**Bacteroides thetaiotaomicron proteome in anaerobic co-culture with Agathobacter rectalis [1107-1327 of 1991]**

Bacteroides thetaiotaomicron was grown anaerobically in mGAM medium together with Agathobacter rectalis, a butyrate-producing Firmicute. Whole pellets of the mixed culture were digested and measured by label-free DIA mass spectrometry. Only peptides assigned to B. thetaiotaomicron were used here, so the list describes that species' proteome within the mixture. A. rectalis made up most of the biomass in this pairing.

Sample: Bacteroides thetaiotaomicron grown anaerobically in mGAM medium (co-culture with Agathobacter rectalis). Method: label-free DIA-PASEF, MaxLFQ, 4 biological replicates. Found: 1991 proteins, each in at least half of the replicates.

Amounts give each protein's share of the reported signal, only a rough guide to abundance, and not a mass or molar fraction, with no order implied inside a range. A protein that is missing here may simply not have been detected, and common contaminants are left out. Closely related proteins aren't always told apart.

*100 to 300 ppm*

| gene name | protein id | protein |
| --- | --- | --- |
| atpF | Q8A9U9 | ATP synthase subunit b |
| BT_0249 | Q8AB62 | 5-methyltetrahydrofolate--homocysteine methyltransferase or methionine synthase |
| BT_0374 | Q8AAU0 | AAA-ATPase-like domain-containing protein |
| BT_0531 | Q8AAD4 | Anthranilate synthase component II |
| BT_0676 | Q8A9Y9 | N-acetylglucosamine-6-phosphate deacetylase |
| BT_0679 | Q8A9Y6 | Cation efflux system protein czcB |
| BT_0683 | Q8A9Y2 | Alpha-glucosidase |
| BT_0792 | Q8A9M3 | Xylulose kinase (Xylulokinase) |
| BT_0809 | Q8A9K6 | Lipoprotein |
| BT_0853 | Q8A9G2 | Methyltransferase |
| BT_1052 | Q8A8W5 | Anti-sigma factor |
| BT_1204 | Q8A8G3 | Carboxypeptidase-like regulatory domain-containing protein |
| BT_1205 | Q8A8G2 | Replication-associated recombination protein A |
| BT_1210 | Q8A8F7 | Cytochrome D ubiquinol oxidase subunit I |
| BT_1274 | G8JZT1 | L-fuculose-1-phosphate aldolase |
| BT_1361 | Q8A813 | DNA repair protein RecN |
| BT_1367 | Q8A807 | Hydrolase, metal-dependent |
| BT_1561 | Q8A7G3 | DUF4783 domain-containing protein |
| BT_1624 | Q8A7A1 | Secreted sulfatase |
| BT_1700 | Q8A725 | AAA-ATPase-like domain-containing protein |
| BT_1813 | Q8A6R3 | Sulfatase N-terminal domain-containing protein |
| BT_1815 | Q8A6R1 | Low-specificity L-threonine aldolase |
| BT_1853 | Q8A6M4 | Sulfatase |
| BT_2035 | Q8A651 | Probable ATP-binding protein YbiT |
| BT_2089 | Q8A5Z7 | DNA topoisomerase |
| BT_2118 | Q8A5W8 | Transporter, AcrB/D/F family |
| BT_2142 | Q8A5U6 | Mce/MlaD domain-containing protein |
| BT_2148 | Q8A5U0 | Glycoside transferase family 4 |
| BT_2152 | Q8A5T6 | Acetyltransferase |
| BT_2354 | Q8A588 | DGQHR domain-containing protein |
| BT_2365 | Q8A577 | SusD homolog |
| BT_2373 | Q8A569 | DUF3858 domain-containing protein |
| BT_2385 | Q8A557 | 23S rRNA (Adenine(2030)-N(6))-methyltransferase RlmJ |
| BT_2407 | Q8A537 | NAD-utilizing dehydrogenase |
| BT_2435 | Q8A512 | MarR family transcriptional regulator |
| BT_2799 | Q8A405 | PfkB family carbohydrate kinase |
| BT_3375 | Q8A2D0 | Aspartate aminotransferase |
| BT_3899 | Q8A0X2 | Transcriptional regulator |
| BT_3921 | Q8A0V0 | TonB exported protein |
| BT_3975 | Q8A0P6 | 3-dehydroquinate synthase |
| BT_3979 | Q8A0P2 | Methyltransferase |
| BT_3990 | Q8A0N1 | Alpha-1,2-mannosidase |
| BT_3996 | Q8A0M5 | Peptidase |
| BT_4010 | Q8A0L1 | ParB/Sulfiredoxin domain-containing protein |
| BT_4130 | Q8A091 | Helicase |
| BT_4184 | Q8A037 | phosphoglycolate phosphatase |
| BT_4190 | Q8A031 | S-adenosylmethionine-dependent methytransferase |
| BT_4212 | Q8A009 | LemA protein |
| BT_4239 | Q89ZY2 | DUF3256 family protein |
| BT_4241 | Q89ZY0 | beta-galactosidase |
| BT_4361 | Q89ZL6 | Tetratricopeptide repeat protein |
| BT_4367 | Q89ZL0 | Outer membrane protein |
| BT_4411 | Q89ZG6 | DUF4627 domain-containing protein |
| BT_4419 | Q89ZF8 | Uncharacterized protein |
| BT_4512 | Q89Z65 | Zinc-type alcohol dehydrogenase |
| BT_4600 | Q89YY0 | AAA-ATPase-like domain-containing protein |
| BT_4678 | Q89YQ3 | L-serine dehydratase |
| BT_p548233 | Q8ABW5 | DNA-binding protein |
| buk | Q8A4P5 | Probable butyrate kinase |
| fbp | Q8A8D9 | Fructose-1,6-bisphosphatase class 3 |
| hisB | Q8ABA7 | Histidine biosynthesis bifunctional protein HisB |
| lipB | Q8A8S8 | Octanoyltransferase |
| mnmE | Q89Z26 | tRNA modification GTPase MnmE |
| murA | Q8A681 | UDP-N-acetylglucosamine 1-carboxyvinyltransferase |
| murG | Q8A258 | UDP-N-acetylglucosamine--N-acetylmuramyl-(pentapeptide) pyrophosphoryl-undecaprenol N-acetylglucosamine transferase |
| murI | Q8A1E4 | Glutamate racemase |
| ppk | Q8A667 | Polyphosphate kinase |
| rimP | Q8A2A3 | Ribosome maturation factor RimP |
| sucD | Q8A9M8 | Succinate--CoA ligase [ADP-forming] subunit alpha |
| trpD | Q8AAD5 | Anthranilate phosphoribosyltransferase |

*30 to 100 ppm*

| gene | accession | protein |
| --- | --- | --- |
| aroK | Q8A2B2 | Shikimate kinase |
| BT_0066 | Q8ABP4 | Major outer membrane protein OmpA |
| BT_0167 | Q8ABE3 | DUF86 domain-containing protein |
| BT_0176 | Q8ABD4 | DNA mimic protein DMP19 C-terminal domain-containing protein |
| BT_0180 | Q8ABD0 | Methionine synthase |
| BT_0305 | Q8AB07 | Aminoglycoside efflux pump (Acriflavine resistance protein) |
| BT_0315 | Q8AAZ7 | Vitellogenin II |
| BT_0350 | Q8AAW2 | Xylulose kinase (Xylulokinase) |
| BT_0504 | Q8AAG1 | TonB-dependent outer membrane receptor |
| BT_0539 | Q8AAC6 | Na+/sulphate transporter |
| BT_0573 | Q8AA92 | Lipoprotein protein, putative |
| BT_0582 | Q8AA83 | Transcriptional regulator PadR-like protein |
| BT_0610 | Q8AA55 | Lipopolysaccharide biosynthesis protein, putative glycosyltransferase |
| BT_0614 | Q8AA51 | non-specific protein-tyrosine kinase |
| BT_0625 | Q8AA40 | Replicative DNA helicase |
| BT_0657 | Q8AA08 | DNA 3'-5' helicase |
| BT_0675 | Q8A9Z0 | N-acetylglucosamine-6-phosphate deacetylase |
| BT_0678 | Q8A9Y7 | Cation efflux system protein czcC |
| BT_0680 | Q8A9Y5 | Cation efflux system protein czcA |
| BT_0702 | Q8A9W3 | Chloramphenicol acetyltransferase (CAT-III) |
| BT_0736 | Q8A9S9 | Uncharacterized transporter BT_0736 |
| BT_0750 | Q8A9R5 | Probable two-component system response regulator |
| BT_0781 | Q8A9N4 | DUF169 domain-containing protein |
| BT_0826 | Q8A9I9 | FHA domain protein |
| BT_0860 | Q8A9F5 | ABC transporter ATP-binding protein |
| BT_0871 | Q8A9E4 | Diacylglycerol kinase-like, catalytic region |
| BT_0882 | Q8A9D3 | GTP cyclohydrolase 1 type 2 homolog |
| BT_1035 | Q8A8Y2 | Coagulation factor 5/8 type, C-terminal |
| BT_1037 | Q8A8Y0 | Concanavalin A-like lectin/glucanase |
| BT_1039 | Q8A8X8 | SusD homolog |
| BT_1054 | Q8A8W3 | DNA 3'-5' helicase |
| BT_1101 | Q8A8R6 | Sodium/proton antiporter |
| BT_1192 | Q8A8H5 | Xylanase |
| BT_1198 | Q8A8G9 | LemA protein |
| BT_1235 | Q8A8D2 | AraC-type transcription regulator |
| BT_1314 | Q8A860 | Dipeptidyl-peptidase VI |
| BT_1327 | Q8A847 | Alkaline phosphatase |
| BT_1348 | Q8A826 | CDP-abequose synthase |
| BT_1358 | Q8A816 | Transcriptional regulator |
| BT_1444 | Q8A7T0 | Biotin synthesis-related fusion protein |
| BT_1490 | Q8A7N4 | YncE family protein |
| BT_1523 | Q8A7K1 | Phosphatidylinositol phosphate synthase |
| BT_1539 | Q8A7I5 | Cytidine deaminase |
| BT_1540 | Q8A7I4 | Transcriptional regulator |
| BT_1544 | Q8A7I0 | NAD(+) diphosphatase |
| BT_1634 | Q8A791 | Aminoglycoside phosphotransferase |
| BT_1676 | Q8A749 | dTTP/UTP pyrophosphatase |
| BT_1678 | Q8A747 | DUF2520 domain-containing protein |
| BT_1746 | Q8A6X9 | AAA domain-containing protein |
| BT_1763 | Q8A6W3 | SusC homolog |
| BT_1782 | Q8A6U4 | Phosphoesterase |
| BT_1799 | Q8A6S7 | Vitamin B12 receptor |
| BT_1828 | Q8A6P9 | Conserved protein, with a weak D-galactarate dehydratase/altronate hydrolase domain |
| BT_1833 | Q8A6P4 | histidine kinase |
| BT_1834 | Q8A6P3 | Hydrogenase |
| BT_1878 | Q8A6K3 | Alpha-1,2-mannosidase |
| BT_1924 | Q8A6G0 | Metal-dependent hydrolase |
| BT_1950 | Q8A6D4 | Fe3+ ABC transporter, ATP-binding protein |
| BT_1972 | Q8A6B3 | Phosphoenolpyruvate synthase/pyruvate phosphate dikinase |
| BT_1975 | Q8A6B0 | tRNA nucleotidyltransferase |
| BT_1999 | Q8A687 | Anaerobic ribonucleoside-triphosphate reductase-activating protein |
| BT_2032 | Q8A654 | SusC homolog |
| BT_2050 | Q8A636 | Lipoprotein |
| BT_2056 | Q8A630 | Hydrolase, putative |
| BT_2080 | Q8A606 | UPF0597 protein BT_2080 |
| BT_2103 | Q8A5Y3 | Transcriptional regulator |
| BT_2119 | Q8A5W7 | Transmembrane protein, possibly involved in transport |
| BT_2239 | Q8A5K0 | Carboxyl-terminal protease |
| BT_2267 | Q8A5H2 | Integrase protein |
| BT_2369 | Q8A573 | Lipoprotein |
| BT_2371 | Q8A571 | Protease/amidase |
| BT_2528 | Q8A4R9 | Na+-dependent phosphate transporter |
| BT_2624 | Q8A4H5 | DUF4361 domain-containing protein |
| BT_2662 | Q8A4D7 | Alpha-galactosidase |
| BT_2665 | Q8A4D4 | TonB |
| BT_2666 | Q8A4D3 | Biopolymer transporter ExbD |
| BT_2679 | Q8A4C4 | Ion-channel protein, putative oxidoreductase |
| BT_2689 | Q8A4B4 | TetR transcriptional regulator |
| BT_2747 | Q8A456 | 3-deoxy-D-manno-octulosonic acid transferase |
| BT_2845 | Q8A3V9 | Possible thiol-disulfide oxidoreductase |
| BT_3083 | Q8A372 | ATPase |
| BT_3128 | Q8A327 | dITP/XTP pyrophosphatase |
| BT_3168 | Q8A2Y7 | Fe-S oxidoreductase |
| BT_3181 | Q8A2X4 | C4-dicarboxylic acid transporter DauA |
| BT_3246 | Q8A2Q9 | Polysaccharide deacetylase |
| BT_3282 | Q8A2M3 | Zinc-dependent metalloprotease |
| BT_3386 | Q8A2B9 | ABC transporter, ATP-binding protein |
| BT_3391 | Q8A2B4 | Ribonuclease H |
| BT_3410 | Q8A295 | UPF0145 protein BT_3410 |
| BT_3465 | Q8A241 | histidine kinase |
| BT_3554 | Q8A1V4 | Adenylate cyclase-like protein |
| BT_3560 | Q8A1U8 | TonB-dependent receptor |
| BT_3581 | Q8A1S8 | Dehydrogenase |
| BT_3637 | Q8A1M4 | AAA-ATPase-like domain-containing protein |
| BT_3646 | Q8A1L5 | dihydropteroate synthase |
| BT_3697 | Q8A1G4 | UDP-2,3-diacylglucosamine hydrolase |
| BT_3736 | Q8A1D0 | YtxH domain-containing protein |
| BT_3770 | Q8A196 | Transcriptional regulator |
| BT_3806 | Q8A161 | Translocation and assembly module TamB C-terminal domain-containing protein |
| BT_3807 | Q8A160 | Outer membrane protein |
| BT_3853 | Q8A118 | Transmembrane protein |
| BT_3868 | Q8A103 | Beta-N-hexosaminidase, glycosyl hyrolase family 20 |
| BT_3869 | Q8A102 | UPF0246 protein BT_3869 |
| BT_3890 | Q8A0Y1 | Exodeoxyribonuclease 7 large subunit |
| BT_3905 | Q8A0W6 | Alkaline protease aprF |
| BT_3910 | Q8A0W1 | VWA containing CoxE family protein |
| BT_3919 | Q8A0V2 | Biopolymer transport protein |
| BT_3936 | Q8A0T5 | prephenate dehydratase |
| BT_3939 | Q8A0T2 | Single-stranded-DNA-specific exonuclease RecJ |
| BT_3972 | Q8A0P9 | NTP pyrophosphohydrolase |
| BT_4011 | Q8A0L0 | site-specific DNA-methyltransferase (adenine-specific) |
| BT_4035 | Q8A0I6 | HTH cro/C1-type domain-containing protein |
| BT_4098 | Q8A0C3 | Trk system potassium uptake protein TrkA |
| BT_4117 | Q8A0A4 | Cell wall-active antibiotics response LiaF-like C-terminal domain-containing protein |
| BT_4178 | Q8A043 | histidine kinase |
| BT_4243 | Q89ZX8 | Glycosyl hydrolase family 109 protein 1 |
| BT_4260 | Q89ZW1 | Deoxycytidylate deaminase |
| BT_4261 | Q89ZW0 | DUF4847 domain-containing protein |
| BT_4293 | Q89ZT3 | AAA-ATPase-like domain-containing protein |
| BT_4318 | Q89ZQ8 | ATP-binding protein |
| BT_4322 | Q89ZQ4 | DAGKc domain-containing protein |
| BT_4349 | Q89ZM8 | Periplasmic heavy metal sensor |
| BT_4370 | Q89ZK7 | Hemolysin |
| BT_4458 | Q89ZB9 | pyridoxal kinase |
| BT_4469 | Q89ZA8 | Uracil-DNA glycosylase family protein |
| BT_4516 | Q89Z61 | DUF262 domain-containing protein |
| BT_4537 | Q89Z40 | DUF262 domain-containing protein |
| BT_4563 | Q89Z14 | Calcium-binding protein P |
| BT_4647 | Q89YT4 | RNA polymerase sigma factor |
| BT_4677 | Q89YQ4 | Putative beta-lactamase-inhibitor-like PepSY-like domain-containing protein |
| BT_4715 | Q89YL6 | Non-specific DNA-binding protein Dps |
| BT_p548229 | Q8ABW9 | Fimbrillin family protein |
| BT_p548230 | Q8ABW8 | Uncharacterized protein |
| chuR | Q02550 | Serine-type anaerobic sulfatase-maturating enzyme |
| dacA | Q8A1L4 | Diadenylate cyclase |
| dxr | Q8A684 | 1-deoxy-D-xylulose 5-phosphate reductoisomerase |
| dxs | Q8A0C2 | 1-deoxy-D-xylulose-5-phosphate synthase |
| hppA | Q8A294 | Putative K(+)-stimulated pyrophosphate-energized sodium pump |
| hutU | Q8A4A9 | Urocanate hydratase |
| ispD | Q8A0U8 | 2-C-methyl-D-erythritol 4-phosphate cytidylyltransferase |
| nrfA | Q8A7V7 | Cytochrome c-552 |
| purU | Q8A7Z3 | Formyltetrahydrofolate deformylase |
| recF | Q89ZW6 | DNA replication and repair protein RecF |
| recX | Q8A1D6 | Regulatory protein RecX |
| rlmN | Q89ZK5 | Probable dual-specificity RNA methyltransferase RlmN |
| rnc | Q8A2E8 | Ribonuclease 3 |
| smpB | Q8ABD1 | SsrA-binding protein |
| tdk | Q8A5G4 | Thymidine kinase |
| thiG | Q8AA14 | Thiazole synthase |
| trpC | Q8AAD6 | Indole-3-glycerol phosphate synthase |
| yidC | Q8AA76 | Membrane protein insertase YidC |